**Mus musculus Nnat, Neuronatin [Q61979]**

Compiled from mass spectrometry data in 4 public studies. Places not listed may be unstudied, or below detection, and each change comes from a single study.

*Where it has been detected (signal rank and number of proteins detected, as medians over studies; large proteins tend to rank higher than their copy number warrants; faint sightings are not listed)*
* subcutaneous adipose tissue [rank 3400 of 8700 (1 study)]
* visceral adipose tissue [rank 4300 of 8700 (1 study)]

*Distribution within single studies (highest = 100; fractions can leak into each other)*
* fractions of neural stem cells: nucleus 100, whole 79, cytosol 35

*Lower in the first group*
* cold (5 °C) vs thermoneutral (30 °C), 3 weeks [subcutaneous white adipose tissue of male C57BL/6J mice]: quantified only in sWAT thermoneutral (n=5)

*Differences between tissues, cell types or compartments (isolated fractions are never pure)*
* nucleus vs cytosol [mouse neural stem cells]: 2.4x higher (n=4)

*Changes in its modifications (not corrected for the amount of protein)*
* S56 phosphorylation (Q61979): TrkC D240A;D242A knock-in vs wild type [hippocampus of 4-week-old mice]: 1.7x lower (n=4)